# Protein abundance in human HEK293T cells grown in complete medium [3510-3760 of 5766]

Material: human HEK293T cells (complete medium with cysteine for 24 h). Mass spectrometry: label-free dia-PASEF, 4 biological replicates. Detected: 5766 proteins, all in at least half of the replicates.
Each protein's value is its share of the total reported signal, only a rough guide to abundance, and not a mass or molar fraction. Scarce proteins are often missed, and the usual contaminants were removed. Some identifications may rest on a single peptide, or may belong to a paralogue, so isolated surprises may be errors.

rank,symbol,protein_id,name,abundance (ppm),seen_in
3510,AMD1,P17707,S-adenosylmethionine decarboxylase proenzyme,20,4/4
3511,SLC25A6,P12236,ADP/ATP translocase 3,20,4/4
3512,MINDY3,Q9H8M7,Ubiquitin carboxyl-terminal hydrolase MINDY-3,20,4/4
3513,COPS6,Q7L5N1,COP9 signalosome complex subunit 6,20,4/4
3514,NFYC,Q13952,Nuclear transcription factor Y subunit gamma,20,4/4
3515,MEX3C,Q5U5Q3,RNA-binding E3 ubiquitin-protein ligase MEX3C,20,4/4
3516,PKIB,Q9C010,cAMP-dependent protein kinase inhibitor beta,20,3/4
3517,ITPRID2,P28290,Protein ITPRID2,20,4/4
3518,MCM3AP,O60318,Germinal-center associated nuclear protein,20,4/4
3519,BAIAP2L1,Q9UHR4,BAR/IMD domain-containing adapter protein 2-like 1,20,4/4
3520,NXN,Q6DKJ4,Nucleoredoxin,20,4/4
3521,BNIP1,Q12981,Vesicle transport protein SEC20,20,4/4
3522,TRIP12,Q14669,E3 ubiquitin-protein ligase TRIP12,20,4/4
3523,PFKP,Q01813,"ATP-dependent 6-phosphofructokinase, platelet type",20,4/4
3524,ZC4H2,Q9NQZ6,Zinc finger C4H2 domain-containing protein,20,4/4
3525,MRFAP1L2,B2RBV5,MORF4 family associated protein 1 like 2,20,4/4
3526,DENND4C,Q5VZ89,DENN domain-containing protein 4C,20,4/4
3527,TES,Q9UGI8,Testin,20,4/4
3528,SYP,P08247,Synaptophysin,20,4/4
3529,RAP2C,Q9Y3L5,Ras-related protein Rap-2c,20,4/4
3530,VPS25,Q9BRG1,Vacuolar protein-sorting-associated protein 25,20,4/4
3531,SNX27,Q96L92,Sorting nexin-27,19,4/4
3532,IKZF5,Q9H5V7,Zinc finger protein Pegasus,19,4/4
3533,TOMM40,O96008,Mitochondrial import receptor subunit TOM40 homolog,19,4/4
3534,CENPV,Q7Z7K6,Centromere protein V,19,4/4
3535,NUP85,Q9BW27,Nuclear pore complex protein Nup85,19,4/4
3536,CCDC18,Q5T9S5,Coiled-coil domain-containing protein 18,19,4/4
3537,NDRG2,Q9UN36,Protein NDRG2,19,4/4
3538,RBBP9,O75884,Serine hydrolase RBBP9,19,4/4
3539,PYGO2,Q9BRQ0,Pygopus homolog 2,19,4/4
3540,FAM219A,Q8IW50,Protein FAM219A,19,4/4
3541,FOSB,P53539,Protein FosB,19,4/4
3542,ANKRD11,Q6UB99,Ankyrin repeat domain-containing protein 11,19,4/4
3543,TNPO3,Q9Y5L0,Transportin-3,19,4/4
3544,WDR75,Q8IWA0,WD repeat-containing protein 75,19,4/4
3545,CEP295,Q9C0D2,Centrosomal protein of 295 kDa,19,4/4
3546,CENPT,Q96BT3,Centromere protein T,19,4/4
3547,TSG101,Q99816,Tumor susceptibility gene 101 protein,19,4/4
3548,MAGOHB,Q96A72,Protein mago nashi homolog 2,19,4/4
3549,TMX4,Q9H1E5,Thioredoxin-related transmembrane protein 4,19,4/4
3550,PRKAB1,Q9Y478,5'-AMP-activated protein kinase subunit beta-1,19,4/4
3551,GEMIN5,Q8TEQ6,Gem-associated protein 5,19,4/4
3552,PISD,Q9UG56,"Phosphatidylserine decarboxylase proenzyme, mitochondrial",19,4/4
3553,ARG2,P78540,"Arginase-2, mitochondrial",19,4/4
3554,JCAD,Q9P266,Junctional cadherin 5-associated protein,19,4/4
3555,ZNF622,Q969S3,Cytoplasmic 60S subunit biogenesis factor ZNF622,19,4/4
3556,PNO1,Q9NRX1,RNA-binding protein PNO1,19,4/4
3557,BORA,Q6PGQ7,Protein aurora borealis,19,4/4
3558,GLG1,Q92896,Golgi apparatus protein 1,19,4/4
3559,MIER3,Q7Z3K6,Mesoderm induction early response protein 3,19,4/4
3560,CPVL,Q9H3G5,Probable serine carboxypeptidase CPVL,19,4/4
3561,BRD2,P25440,Bromodomain-containing protein 2,19,4/4
3562,RPP25,Q9BUL9,Ribonuclease P protein subunit p25,19,4/4
3563,SRP72,O76094,Signal recognition particle subunit SRP72,19,4/4
3564,ENTR1,Q96C92,Endosome-associated-trafficking regulator 1,19,4/4
3565,CAPN2,P17655,Calpain-2 catalytic subunit,19,4/4
3566,MED13,Q9UHV7,Mediator of RNA polymerase II transcription subunit 13,19,4/4
3567,CASP7,P55210,Caspase-7,19,4/4
3568,METTL14,Q9HCE5,N(6)-adenosine-methyltransferase non-catalytic subunit METTL14,19,4/4
3569,AHCYL2,Q96HN2,Adenosylhomocysteinase 3,19,4/4
3570,TIMM50,Q3ZCQ8,Mitochondrial import inner membrane translocase subunit TIM50,19,4/4
3571,MRPS7,Q9Y2R9,Small ribosomal subunit protein uS7m,19,4/4
3572,XIAP,P98170,E3 ubiquitin-protein ligase XIAP,19,4/4
3573,HK2,P52789,Hexokinase-2,19,4/4
3574,ZNF609,O15014,Zinc finger protein 609,19,4/4
3575,PTPA,Q15257,Serine/threonine-protein phosphatase 2A activator,19,4/4
3576,PNMA1,Q8ND90,Paraneoplastic antigen Ma1,19,4/4
3577,BRIX1,Q8TDN6,Ribosome biogenesis protein BRX1 homolog,19,4/4
3578,SHMT1,P34896,"Serine hydroxymethyltransferase, cytosolic",19,4/4
3579,WNK3,Q9BYP7,Serine/threonine-protein kinase WNK3,19,4/4
3580,NVL,O15381,Nuclear valosin-containing protein-like,19,4/4
3581,MSL1,Q68DK7,Male-specific lethal 1 homolog,19,4/4
3582,PALS2,Q9NZW5,Protein PALS2,19,4/4
3583,DNAJC24,Q6P3W2,DnaJ homolog subfamily C member 24,19,4/4
3584,BAZ2A,Q9UIF9,Bromodomain adjacent to zinc finger domain protein 2A,19,4/4
3585,USP47,Q96K76,Ubiquitin carboxyl-terminal hydrolase 47,19,4/4
3586,DESI1,Q6ICB0,Desumoylating isopeptidase 1,19,4/4
3587,ELP2,Q6IA86,Elongator complex protein 2,19,4/4
3588,DHX8,Q14562,ATP-dependent RNA helicase DHX8,19,4/4
3589,MNT,Q99583,Max-binding protein MNT,19,4/4
3590,HEXA,P06865,Beta-hexosaminidase subunit alpha,19,4/4
3591,ICE1,Q9Y2F5,Little elongation complex subunit 1,19,4/4
3592,PPP1R12C,Q9BZL4,Protein phosphatase 1 regulatory subunit 12C,19,4/4
3593,TANC2,Q9HCD6,Protein TANC2,19,4/4
3594,FKBP8,Q14318,Peptidyl-prolyl cis-trans isomerase FKBP8,19,4/4
3595,USP28,Q96RU2,Ubiquitin carboxyl-terminal hydrolase 28,19,4/4
3596,PPP4C,P60510,Serine/threonine-protein phosphatase 4 catalytic subunit,19,4/4
3597,NUP88,Q99567,Nuclear pore complex protein Nup88,19,4/4
3598,SRBD1,Q8N5C6,S1 RNA-binding domain-containing protein 1,19,4/4
3599,NCBP1,Q09161,Nuclear cap-binding protein subunit 1,19,4/4
3600,BZW2,Q9Y6E2,eIF5-mimic protein 1,19,4/4
3601,PBX1,P40424,Pre-B-cell leukemia transcription factor 1,19,4/4
3602,STX8,Q9UNK0,Syntaxin-8,19,4/4
3603,SPATA33,Q96N06,Spermatogenesis-associated protein 33,19,4/4
3604,NCOA7,Q8NI08,Nuclear receptor coactivator 7,19,4/4
3605,UCK2,Q9BZX2,Uridine-cytidine kinase 2,18,4/4
3606,SNTB2,Q13425,Beta-2-syntrophin,18,4/4
3607,MACROD1,Q9BQ69,ADP-ribose glycohydrolase MACROD1,18,4/4
3608,ADGRL2,O95490,Adhesion G protein-coupled receptor L2,18,4/4
3609,OSBPL11,Q9BXB4,Oxysterol-binding protein-related protein 11,18,4/4
3610,GEN1,Q17RS7,Flap endonuclease GEN homolog 1,18,4/4
3611,ELMOD2,Q8IZ81,ELMO domain-containing protein 2,18,4/4
3612,ABCF3,Q9NUQ8,ATP-binding cassette sub-family F member 3,18,4/4
3613,CTSV,O60911,Cathepsin L2,18,4/4
3614,NECAP2,Q9NVZ3,Adaptin ear-binding coat-associated protein 2,18,4/4
3615,CAT,P04040,Catalase,18,4/4
3616,CSNK2A2,P19784,Casein kinase II subunit alpha',18,4/4
3617,DBT,P11182,"Lipoamide acyltransferase component of branched-chain alpha-keto acid dehydrogenase complex, mitochondrial",18,4/4
3618,XAB2,Q9HCS7,Pre-mRNA-splicing factor SYF1,18,4/4
3619,RAB11FIP4,Q86YS3,Rab11 family-interacting protein 4,18,4/4
3620,EP400,Q96L91,E1A-binding protein p400,18,4/4
3621,GATA2,P23769,Endothelial transcription factor GATA-2,18,4/4
3622,TRIM24,O15164,Transcription intermediary factor 1-alpha,18,4/4
3623,AARSD1,Q9BTE6,Alanyl-tRNA editing protein Aarsd1,18,4/4
3624,WDR83,Q9BRX9,WD repeat domain-containing protein 83,18,4/4
3625,CTBP1,Q13363,C-terminal-binding protein 1,18,4/4
3626,PPP4R3B,Q5MIZ7,Serine/threonine-protein phosphatase 4 regulatory subunit 3B,18,4/4
3627,ENDOD1,O94919,Endonuclease domain-containing 1 protein,18,4/4
3628,BLOC1S1,P78537,Biogenesis of lysosome-related organelles complex 1 subunit 1,18,4/4
3629,FOXO3B,A0A2Z4LIS9,Forkhead box protein O3B,18,4/4
3630,ZHX3,Q9H4I2,Zinc fingers and homeoboxes protein 3,18,4/4
3631,CISD1,Q9NZ45,CDGSH iron-sulfur domain-containing protein 1,18,4/4
3632,CAMK2G,Q13555,Calcium/calmodulin-dependent protein kinase type II subunit gamma,18,4/4
3633,TMUB1,Q9BVT8,Transmembrane and ubiquitin-like domain-containing protein 1,18,4/4
3634,EP400P1,Q6ZTU2,Putative EP400-like protein,18,4/4
3635,TPPP,O94811,Tubulin polymerization-promoting protein,18,4/4
3636,INF2,Q27J81,Inverted formin-2,18,4/4
3637,GPR50,Q13585,Melatonin-related receptor,18,4/4
3638,TIMM29,Q9BSF4,Mitochondrial import inner membrane translocase subunit Tim29,18,4/4
3639,PITX1,P78337,Pituitary homeobox 1,18,4/4
3640,UBALD1,Q8TB05,UBA-like domain-containing protein 1,18,4/4
3641,TBC1D15,Q8TC07,TBC1 domain family member 15,18,4/4
3642,CDK6,Q00534,Cyclin-dependent kinase 6,18,4/4
3643,TTK,P33981,Dual specificity protein kinase TTK,18,4/4
3644,NEK3,P51956,Serine/threonine-protein kinase Nek3,18,4/4
3645,CST3,P01034,Cystatin-C,18,4/4
3646,ZNF358,Q9NW07,Zinc finger protein 358,18,4/4
3647,GSTM2,P28161,Glutathione S-transferase Mu 2,18,4/4
3648,EIF2B1,Q14232,Translation initiation factor eIF2B subunit alpha,18,4/4
3649,SNX4,O95219,Sorting nexin-4,18,4/4
3650,CACHD1,Q5VU97,VWFA and cache domain-containing protein 1,18,4/4
3651,HPCAL1,P37235,Hippocalcin-like protein 1,18,4/4
3652,PITHD1,Q9GZP4,PITH domain-containing protein 1,18,4/4
3653,STMN3,Q9NZ72,Stathmin-3,18,4/4
3654,OR4K3,Q96R72,Olfactory receptor 4K3,18,4/4
3655,CERT1,Q9Y5P4,Ceramide transfer protein,18,4/4
3656,PLCB3,Q01970,"1-phosphatidylinositol 4,5-bisphosphate phosphodiesterase beta-3",18,4/4
3657,USP42,Q9H9J4,Ubiquitin carboxyl-terminal hydrolase 42,18,4/4
3658,SP9,P0CG40,Transcription factor Sp9,18,4/4
3659,MAGED1,Q9Y5V3,Melanoma-associated antigen D1,18,4/4
3660,NCKAP5L,Q9HCH0,Nck-associated protein 5-like,18,4/4
3661,COPG2,Q9UBF2,Coatomer subunit gamma-2,18,4/4
3662,ZFAND3,Q9H8U3,AN1-type zinc finger protein 3,18,4/4
3663,CMSS1,Q9BQ75,Protein CMSS1,18,3/4
3664,USP34,Q70CQ2,Ubiquitin carboxyl-terminal hydrolase 34,18,4/4
3665,ICE2,Q659A1,Little elongation complex subunit 2,18,4/4
3666,PIBF1,Q8WXW3,Progesterone-induced-blocking factor 1,18,4/4
3667,DCTN3,O75935,Dynactin subunit 3,18,4/4
3668,ISG20L2,Q9H9L3,Interferon-stimulated 20 kDa exonuclease-like 2,18,4/4
3669,TRIO,O75962,Triple functional domain protein,18,4/4
3670,SELENOI,Q9C0D9,Ethanolaminephosphotransferase 1,18,4/4
3671,GNPDA1,P46926,Glucosamine-6-phosphate deaminase 1,18,4/4
3672,CACTIN,Q8WUQ7,Splicing factor Cactin,18,4/4
3673,CCNA2,P20248,Cyclin-A2,18,4/4
3674,PLOD1,Q02809,"Procollagen-lysine,2-oxoglutarate 5-dioxygenase 1",18,4/4
3675,POLR3F,Q9H1D9,DNA-directed RNA polymerase III subunit RPC6,18,4/4
3676,CDK2,P24941,Cyclin-dependent kinase 2,18,4/4
3677,APPL1,Q9UKG1,DCC-interacting protein 13-alpha,18,4/4
3678,AGRN,O00468,Agrin,18,4/4
3679,FTSJ1,Q9UET6,tRNA (cytidine(32)/guanosine(34)-2'-O)-methyltransferase,18,4/4
3680,PWWP2A,Q96N64,PWWP domain-containing protein 2A,18,4/4
3681,BACH1,O14867,Transcription regulator protein BACH1,18,4/4
3682,SEC23A,Q15436,Protein transport protein Sec23A,18,4/4
3683,HJURP,Q8NCD3,Holliday junction recognition protein,18,3/4
3684,RC3H1,Q5TC82,Roquin-1,18,4/4
3685,HOXA10,P31260,Homeobox protein Hox-A10,18,4/4
3686,VARS1,P26640,Valine--tRNA ligase,18,4/4
3687,Mgu,P10746,Uroporphyrinogen-III synthase,18,4/4
3688,CALCB,P10092,Calcitonin gene-related peptide 2,18,4/4
3689,CBY1,Q9Y3M2,Protein chibby homolog 1,18,4/4
3690,TRUB1,Q8WWH5,Pseudouridylate synthase TRUB1,18,4/4
3691,FNDC3A,Q9Y2H6,Fibronectin type-III domain-containing protein 3A,18,4/4
3692,TLE4,Q04727,Transducin-like enhancer protein 4,18,4/4
3693,RBBP8,Q99708,DNA endonuclease RBBP8,18,4/4
3694,SIRPA,P78324,Tyrosine-protein phosphatase non-receptor type substrate 1,18,2/4
3695,CARS1,P49589,"Cysteine--tRNA ligase, cytoplasmic",17,4/4
3696,PPP1R35,Q8TAP8,Protein phosphatase 1 regulatory subunit 35,17,4/4
3697,SOX9,P48436,Transcription factor SOX-9,17,4/4
3698,PRKAA2,P54646,5'-AMP-activated protein kinase catalytic subunit alpha-2,17,4/4
3699,OSBP,P22059,Oxysterol-binding protein 1,17,4/4
3700,IL17RA,Q96F46,Interleukin-17 receptor A,17,4/4
3701,EPB41L5,Q9HCM4,Band 4.1-like protein 5,17,4/4
3702,FRG1,Q14331,Protein FRG1,17,4/4
3703,JAM3,Q9BX67,Junctional adhesion molecule C,17,4/4
3704,ZNF598,Q86UK7,E3 ubiquitin-protein ligase ZNF598,17,4/4
3705,TMED7,Q9Y3B3,Transmembrane emp24 domain-containing protein 7,17,4/4
3706,CCDC28B,Q9BUN5,Coiled-coil domain-containing protein 28B,17,4/4
3707,PIK3C2A,O00443,Phosphatidylinositol 4-phosphate 3-kinase C2 domain-containing subunit alpha,17,4/4
3708,GORAB,Q5T7V8,RAB6-interacting golgin,17,4/4
3709,ANKRD28,O15084,Serine/threonine-protein phosphatase 6 regulatory ankyrin repeat subunit A,17,4/4
3710,BCAT1,P54687,"Branched-chain-amino-acid aminotransferase, cytosolic",17,4/4
3711,MSX2,P35548,Homeobox protein MSX-2,17,4/4
3712,TLE1,Q04724,Transducin-like enhancer protein 1,17,4/4
3713,SCNM1,Q9BWG6,Sodium channel modifier 1,17,4/4
3714,NEDD1,Q8NHV4,Protein NEDD1,17,4/4
3715,GAP43,P17677,Neuromodulin,17,4/4
3716,INO80C,Q6PI98,INO80 complex subunit C,17,4/4
3717,PIGT,Q969N2,GPI-anchor transamidase component PIGT,17,4/4
3718,SLX9,Q9NSI2,Ribosome biogenesis protein SLX9 homolog,17,4/4
3719,GNG12,Q9UBI6,Guanine nucleotide-binding protein G(I)/G(S)/G(O) subunit gamma-12,17,4/4
3720,GBA1,P04062,Lysosomal acid glucosylceramidase,17,4/4
3721,PRPS2,P11908,Ribose-phosphate pyrophosphokinase 2,17,4/4
3722,NHLRC2,Q8NBF2,NHL repeat-containing protein 2,17,4/4
3723,AASDHPPT,Q9NRN7,L-aminoadipate-semialdehyde dehydrogenase-phosphopantetheinyl transferase,17,4/4
3724,KIZ,Q2M2Z5,Centrosomal protein kizuna,17,4/4
3725,CSK,P41240,Tyrosine-protein kinase CSK,17,4/4
3726,SIVA1,O15304,Apoptosis regulatory protein Siva,17,4/4
3727,RUFY3,Q7L099,Protein RUFY3,17,4/4
3728,POR,P16435,NADPH--cytochrome P450 reductase,17,4/4
3729,SLC38A1,Q9H2H9,Sodium-coupled neutral amino acid symporter 1,17,4/4
3730,ARMT1,Q9H993,Damage-control phosphatase ARMT1,17,4/4
3731,UBE4A,Q14139,Ubiquitin conjugation factor E4 A,17,4/4
3732,C5orf22,Q49AR2,UPF0489 protein C5orf22,17,4/4
3733,AFF1,P51825,AF4/FMR2 family member 1,17,4/4
3734,UBA5,Q9GZZ9,Ubiquitin-like modifier-activating enzyme 5,17,4/4
3735,TBC1D5,Q92609,TBC1 domain family member 5,17,4/4
3736,HAUS3,Q68CZ6,HAUS augmin-like complex subunit 3,17,4/4
3737,CYP51A1,Q16850,Lanosterol 14-alpha demethylase,17,4/4
3738,DDX50,Q9BQ39,ATP-dependent RNA helicase DDX50,17,4/4
3739,RCOR1,Q9UKL0,REST corepressor 1,17,4/4
3740,RNF146,Q9NTX7,E3 ubiquitin-protein ligase RNF146,17,4/4
3741,BRF1,Q92994,Transcription factor IIIB 90 kDa subunit,17,4/4
3742,CLN5,O75503,Bis(monoacylglycero)phosphate synthase CLN5,17,4/4
3743,SREK1,Q8WXA9,Splicing regulatory glutamine/lysine-rich protein 1,17,4/4
3744,COA3,Q9Y2R0,"Cytochrome c oxidase assembly factor 3 homolog, mitochondrial",17,4/4
3745,UQCRQ,O14949,Cytochrome b-c1 complex subunit 8,17,4/4
3746,SNIP1,Q8TAD8,Smad nuclear-interacting protein 1,17,4/4
3747,DDX20,Q9UHI6,Probable ATP-dependent RNA helicase DDX20,17,4/4
3748,NDUFA3,O95167,NADH dehydrogenase [ubiquinone] 1 alpha subcomplex subunit 3,17,4/4
3749,HSPB8,Q9UJY1,Heat shock protein beta-8,17,4/4
3750,ABL2,P42684,Tyrosine-protein kinase ABL2,17,4/4
3751,ATP6V1H,Q9UI12,V-type proton ATPase subunit H,17,4/4
3752,NFAT5,O94916,Nuclear factor of activated T-cells 5,17,4/4
3753,ATP2B3,Q16720,Plasma membrane calcium-transporting ATPase 3,17,3/4
3754,CFAP298,P57076,Cilia- and flagella-associated protein 298,17,4/4
3755,NUDT1,P36639,Oxidized purine nucleoside triphosphate hydrolase,17,4/4
3756,CD58,P19256,Lymphocyte function-associated antigen 3,17,4/4
3757,ZSCAN26,Q16670,Zinc finger and SCAN domain-containing protein 26,17,4/4
3758,MGST2,Q99735,Microsomal glutathione S-transferase 2,17,4/4
3759,CASKIN2,Q8WXE0,Caskin-2,17,4/4
3760,DDX24,Q9GZR7,ATP-dependent RNA helicase DDX24,17,4/4